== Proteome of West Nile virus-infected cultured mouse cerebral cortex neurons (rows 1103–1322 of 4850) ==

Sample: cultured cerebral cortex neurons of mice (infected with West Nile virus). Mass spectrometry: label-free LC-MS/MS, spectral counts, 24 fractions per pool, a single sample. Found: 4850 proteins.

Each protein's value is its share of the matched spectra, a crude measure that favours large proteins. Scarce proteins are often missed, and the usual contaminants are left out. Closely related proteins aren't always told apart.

Gene name,Protein name,Abundance (%)
Lta4h,Leukotriene A-4 hydrolase,0.021
Vps51,Vacuolar protein sorting-associated protein 51 homolog,0.021
Camsap3,Calmodulin-regulated spectrin-associated protein 3,0.021
Qdpr,Dihydropteridine reductase,0.021
Cpsf1,Cleavage and polyadenylation specificity factor subunit 1,0.021
Ik,Protein Red,0.021
Pds5a,Sister chromatid cohesion protein PDS5 homolog A,0.021
Ctps1,CTP synthase 1,0.021
Tsn,Translin,0.021
Xpo7,Exportin-7,0.021
Zc2hc1a,Zinc finger C2HC domain-containing protein 1A,0.021
H2ax,Histone H2AX,0.021
Psmb3,Proteasome subunit beta type-3,0.021
Ubr5,E3 ubiquitin-protein ligase UBR5,0.021
Hdhd2,Haloacid dehalogenase-like hydrolase domain-containing protein 2,0.021
Snap25,Synaptosomal-associated protein 25,0.021
Gdpd1,Lysophospholipase D GDPD1,0.021
Uqcrb,Cytochrome b-c1 complex subunit 7,0.021
Ehbp1,EH domain-binding protein 1,0.021
Fxr1,RNA-binding protein FXR1,0.021
Dhx57,Putative ATP-dependent RNA helicase DHX57,0.021
Ubqln1,Ubiquilin-1,0.021
Gdap1l1,Ganglioside-induced differentiation-associated protein 1-like 1,0.021
Ctnna1,Catenin alpha-1,0.021
Txn2,"Thioredoxin, mitochondrial",0.021
Rbm39,RNA-binding protein 39,0.021
Actbl2,Beta-actin-like protein 2,0.021
Itpa,Inosine triphosphate pyrophosphatase,0.021
Ppp1r12a,Protein phosphatase 1 regulatory subunit 12A,0.021
Exoc8,Exocyst complex component 8,0.021
Rpl18a,Large ribosomal subunit protein eL20,0.021
Rnh1,Ribonuclease inhibitor,0.021
Ddx19a,ATP-dependent RNA helicase DDX19A,0.02
H1-0,Histone H1.0,0.02
Zmym2,Zinc finger MYM-type protein 2,0.02
Heatr5b,HEAT repeat-containing protein 5B,0.02
Luc7l3,Luc7-like protein 3,0.02
Nt5dc3,5'-nucleotidase domain-containing protein 3,0.02
Sbf1,Myotubularin-related protein 5,0.02
Rps25,Small ribosomal subunit protein eS25,0.02
Mapk8ip3,C-Jun-amino-terminal kinase-interacting protein 3,0.02
Eif6,Eukaryotic translation initiation factor 6,0.02
Mtpn,Myotrophin,0.02
Nploc4,Nuclear protein localization protein 4 homolog,0.02
Camsap2,Calmodulin-regulated spectrin-associated protein 2,0.02
Pclo,Protein piccolo,0.02
Acsl4,Long-chain-fatty-acid--CoA ligase 4,0.02
Hdgfl2,Hepatoma-derived growth factor-related protein 2,0.02
Snrnp40,U5 small nuclear ribonucleoprotein 40 kDa protein,0.02
Arhgef12,Rho guanine nucleotide exchange factor 12,0.02
Atp9a,Probable phospholipid-transporting ATPase IIA,0.02
Crip2,Cysteine-rich protein 2,0.02
Fnbp1l,Formin-binding protein 1-like,0.02
Cttnbp2nl,CTTNBP2 N-terminal-like protein,0.02
Exoc7,Exocyst complex component 7,0.02
Mpst,3-mercaptopyruvate sulfurtransferase,0.02
Rps24,Small ribosomal subunit protein eS24,0.02
Cops3,COP9 signalosome complex subunit 3,0.02
Abr,Active breakpoint cluster region-related protein,0.02
Pbx1/Pbx3,Pre-B-cell leukemia transcription factor 1,0.02
Arl3,ADP-ribosylation factor-like protein 3,0.02
Dhx29,ATP-dependent RNA helicase DHX29,0.02
Elob,Elongin-B,0.02
Thoc2,THO complex subunit 2,0.02
Mical3,[F-actin]-monooxygenase MICAL3,0.02
Aifm1,"Apoptosis-inducing factor 1, mitochondrial",0.02
Lrrc40,Leucine-rich repeat-containing protein 40,0.02
Champ1,Chromosome alignment-maintaining phosphoprotein 1,0.02
Iqgap1,Ras GTPase-activating-like protein IQGAP1,0.019
Csnk2b,Casein kinase II subunit beta,0.019
Wdr7,WD repeat-containing protein 7,0.019
Itpr1/Itpr2,"Inositol 1,4,5-trisphosphate-gated calcium channel ITPR1",0.019
Fchsd2,F-BAR and double SH3 domains protein 2,0.019
Psme2,Proteasome activator complex subunit 2,0.019
Sh3gl2,Endophilin-A1,0.019
Usp10,Ubiquitin carboxyl-terminal hydrolase 10,0.019
Banf1,Barrier-to-autointegration factor,0.019
Mark1,Serine/threonine-protein kinase MARK1,0.019
Kdm3b,Lysine-specific demethylase 3B,0.019
Dido1,Death-inducer obliterator 1,0.019
Nampt,Nicotinamide phosphoribosyltransferase,0.019
Ppp5c,Serine/threonine-protein phosphatase 5,0.019
Snrpd1,Small nuclear ribonucleoprotein Sm D1,0.019
Nup98,Nuclear pore complex protein Nup98-Nup96,0.019
Nmt1,Glycylpeptide N-tetradecanoyltransferase 1,0.019
Nsdhl,"Sterol-4-alpha-carboxylate 3-dehydrogenase, decarboxylating",0.019
Ddost,Dolichyl-diphosphooligosaccharide--protein glycosyltransferase 48 kDa subunit,0.019
Adar,Double-stranded RNA-specific adenosine deaminase,0.019
Eif3g,Eukaryotic translation initiation factor 3 subunit G,0.019
Ppp4r1,Serine/threonine-protein phosphatase 4 regulatory subunit 1,0.019
Fsd1,Fibronectin type III and SPRY domain-containing protein 1,0.019
Camk2a,Calcium/calmodulin-dependent protein kinase type II subunit alpha,0.019
Lap3,Cytosol aminopeptidase,0.019
Ndufa10,"NADH dehydrogenase [ubiquinone] 1 alpha subcomplex subunit 10, mitochondrial",0.019
Arl8a,ADP-ribosylation factor-like protein 8A,0.019
Nxf1,Nuclear RNA export factor 1,0.019
Capza1,F-actin-capping protein subunit alpha-1,0.019
Hspa14,Heat shock 70 kDa protein 14,0.019
Igsf3,Immunoglobulin superfamily member 3,0.019
Ivd,"Isovaleryl-CoA dehydrogenase, mitochondrial",0.019
Wasf1,Actin-binding protein WASF1,0.019
Armc10,Armadillo repeat-containing protein 10,0.019
Cherp,Calcium homeostasis endoplasmic reticulum protein,0.019
Pex5,Peroxisomal targeting signal 1 receptor,0.019
Hadh,"Hydroxyacyl-coenzyme A dehydrogenase, mitochondrial",0.019
Ubap2,Ubiquitin-associated protein 2,0.019
Plxna1,Plexin-A1,0.019
Plrg1,Pleiotropic regulator 1,0.019
Pak1,Serine/threonine-protein kinase PAK 1,0.019
Dhx36,ATP-dependent DNA/RNA helicase DHX36,0.019
Trim46,Tripartite motif-containing protein 46,0.019
Smarcc1,SWI/SNF complex subunit SMARCC1,0.019
Rpl10,Large ribosomal subunit protein uL16,0.019
FAM120A,Constitutive coactivator of PPAR-gamma-like protein 1,0.019
Ctcf,Transcriptional repressor CTCF,0.019
Sh3glb1,Endophilin-B1,0.019
Ncapd2,Condensin complex subunit 1,0.019
Me1,NADP-dependent malic enzyme,0.019
Prpf40a,Pre-mRNA-processing factor 40 homolog A,0.019
Sin3a,Paired amphipathic helix protein Sin3a,0.019
Camk2g,Calcium/calmodulin-dependent protein kinase type II subunit gamma,0.019
Elp3,Elongator complex protein 3,0.019
Kpna4/Kpna3,Importin subunit alpha-3,0.019
Aqr,RNA helicase aquarius,0.019
Actl6a/Actl6b,Actin-like protein 6A,0.019
Gphn,Gephyrin,0.019
Rpl18,Large ribosomal subunit protein eL18,0.019
Tnpo2,Transportin-2,0.019
Rcc1,Regulator of chromosome condensation,0.019
Pde4dip,Myomegalin,0.019
Ugp2,UTP--glucose-1-phosphate uridylyltransferase,0.019
Crebbp,Histone lysine acetyltransferase CREBBP,0.019
Tomm34,Mitochondrial import receptor subunit TOM34,0.019
Txndc5,Thioredoxin domain-containing protein 5,0.019
Mtco2,Cytochrome c oxidase subunit 2,0.019
Frmd4a,FERM domain-containing protein 4A,0.019
Vamp2/Vamp3,Vesicle-associated membrane protein 2,0.019
Umps,Uridine 5'-monophosphate synthase,0.019
Lmna,Prelamin-A/C,0.019
Stag1,Cohesin subunit SA-1,0.019
Arhgap1,Rho GTPase-activating protein 1,0.019
Ubqln2,Ubiquilin-2,0.018
Pgm3,Phosphoacetylglucosamine mutase,0.018
Map7d1,MAP7 domain-containing protein 1,0.018
Spast,Spastin,0.018
Nmral1,NmrA-like family domain-containing protein 1,0.018
Prrc2b,Protein PRRC2B,0.018
Hmox2,Heme oxygenase 2,0.018
Mff,Mitochondrial fission factor,0.018
Emc1,ER membrane protein complex subunit 1,0.018
Hspa12a,Heat shock 70 kDa protein 12A,0.018
Pdap1,28 kDa heat- and acid-stable phosphoprotein,0.018
Pabpn1,Polyadenylate-binding protein 2,0.018
Ehmt1,Histone-lysine N-methyltransferase EHMT1,0.018
Src,Proto-oncogene tyrosine-protein kinase Src,0.018
Prpf3,U4/U6 small nuclear ribonucleoprotein Prp3,0.018
Vrk1,Serine/threonine-protein kinase VRK1,0.018
Hdac6,Protein deacetylase HDAC6,0.018
Rpl10a,Large ribosomal subunit protein uL1,0.018
Crk,Adapter molecule crk,0.018
Dis3,Exosome complex exonuclease RRP44,0.018
Ranbp3,Ran-binding protein 3,0.018
Samm50,Sorting and assembly machinery component 50 homolog,0.018
Rae1,mRNA export factor,0.018
Cdc23,Cell division cycle protein 23 homolog,0.018
Eif3j1/Eif3j2,Eukaryotic translation initiation factor 3 subunit J-A,0.018
Tjp1,Tight junction protein 1,0.018
Znf326,DBIRD complex subunit ZNF326,0.018
Arpc4,Actin-related protein 2/3 complex subunit 4,0.018
Vps11,Vacuolar protein sorting-associated protein 11 homolog,0.018
Srsf7,Serine/arginine-rich splicing factor 7,0.018
Ndufb10,NADH dehydrogenase [ubiquinone] 1 beta subcomplex subunit 10,0.018
Papss1,Bifunctional 3'-phosphoadenosine 5'-phosphosulfate synthase 1,0.018
Rnpep,Aminopeptidase B,0.018
Dock3,Dedicator of cytokinesis protein 3,0.018
Pafah1b2,Platelet-activating factor acetylhydrolase IB subunit alpha2,0.018
Ptges3,Prostaglandin E synthase 3,0.018
Exoc3,Exocyst complex component 3,0.018
Rpl31,Large ribosomal subunit protein eL31,0.018
Sestd1,SEC14 domain and spectrin repeat-containing protein 1,0.018
Eif3m,Eukaryotic translation initiation factor 3 subunit M,0.018
Zbtb18,Zinc finger and BTB domain-containing protein 18,0.018
Adss2,Adenylosuccinate synthetase isozyme 2,0.018
Paf1,RNA polymerase II-associated factor 1 homolog,0.018
Arhgap21,Rho GTPase-activating protein 21,0.018
Ndufs3,"NADH dehydrogenase [ubiquinone] iron-sulfur protein 3, mitochondrial",0.018
Sympk,Symplekin,0.018
Rprd2,Regulation of nuclear pre-mRNA domain-containing protein 2,0.018
Syt1,Synaptotagmin-1,0.018
Igf2bp3,Insulin-like growth factor 2 mRNA-binding protein 3,0.018
Ubtf,Nucleolar transcription factor 1,0.018
Phf6,PHD finger protein 6,0.018
Pgam5,"Serine/threonine-protein phosphatase PGAM5, mitochondrial",0.018
Cpsf2,Cleavage and polyadenylation specificity factor subunit 2,0.018
Gcc2,GRIP and coiled-coil domain-containing protein 2,0.018
Sephs1,"Selenide, water dikinase 1",0.018
Impa1,Inositol monophosphatase 1,0.018
Scfd1,Sec1 family domain-containing protein 1,0.018
Flii,Protein flightless-1 homolog,0.018
Strip1,Striatin-interacting protein 1,0.018
Faf1,FAS-associated factor 1,0.018
Anp32e,Acidic leucine-rich nuclear phosphoprotein 32 family member E,0.018
Ap1m1,AP-1 complex subunit mu-1,0.018
Pum1,Pumilio homolog 1,0.018
Mapk8,Mitogen-activated protein kinase 8,0.018
Evl,Ena/VASP-like protein,0.018
Rps26,Small ribosomal subunit protein eS26,0.018
Irf2bpl,Probable E3 ubiquitin-protein ligase IRF2BPL,0.018
Dicer1,Endoribonuclease Dicer,0.017
Vac14,Protein VAC14 homolog,0.017
Erp44,Endoplasmic reticulum resident protein 44,0.017
Lypla2,Acyl-protein thioesterase 2,0.017
Bax,Apoptosis regulator BAX,0.017
Smarcb1,SWI/SNF-related matrix-associated actin-dependent regulator of chromatin subfamily B member 1,0.017
Hgs,Hepatocyte growth factor-regulated tyrosine kinase substrate,0.017
Chchd3,MICOS complex subunit Mic19,0.017
Ndufa5,NADH dehydrogenase [ubiquinone] 1 alpha subcomplex subunit 5,0.017
Naa25,"N-alpha-acetyltransferase 25, NatB auxiliary subunit",0.017
Csk,Tyrosine-protein kinase CSK,0.017
Srp54,Signal recognition particle subunit SRP54,0.017